Title: Ribosome maturation factor RimP (rimP) in Pseudomonas putida

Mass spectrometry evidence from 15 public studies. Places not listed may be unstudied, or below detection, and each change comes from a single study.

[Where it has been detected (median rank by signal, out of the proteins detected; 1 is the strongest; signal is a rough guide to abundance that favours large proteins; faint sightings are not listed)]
- cultured cells; #960 of 2000 (15 studies, middle half 890 to 1100)

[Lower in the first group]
- CRISPRi PP_0368+PP_0751+PP_0812+PP_0815 vs control strain [Pseudomonas putida KT2440 CRISPRi strains engineered for isoprenol production]: 2x (n=3)
- CRISPRi PP_0813+PP_0814+PP_0815 vs control strain [Pseudomonas putida KT2440 CRISPRi strains engineered for isoprenol production]: 2.2x (n=3)
- 50 uM PQQ vs DMSO, start-phase culture [Pseudomonas putida KT2440 cells]: 2.3x (n=4)